## Rattus norvegicus Cacng2 – Voltage-dependent calcium channel gamma-2 subunit [Q71RJ2]

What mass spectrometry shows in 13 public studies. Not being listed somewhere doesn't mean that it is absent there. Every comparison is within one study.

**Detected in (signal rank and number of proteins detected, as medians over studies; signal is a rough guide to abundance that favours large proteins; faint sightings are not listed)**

- cerebellum molecular layer [no. 330 of 5100 (1 study)]
- cerebellar white matter [no. 650 of 4900 (1 study)]
- spinal cord [no. 2500 of 5500 (2 studies, 1500 to 3400)]
- lateral septum [no. 2100 of 3800 (1 study)]
- hippocampus [no. 2600 of 5600 (5 studies, 2100 to 4100)]
- brain [no. 2500 of 3900 (3 studies, 1800 to 5000)]
- frontal cortex [no. 4300 of 6700 (1 study)]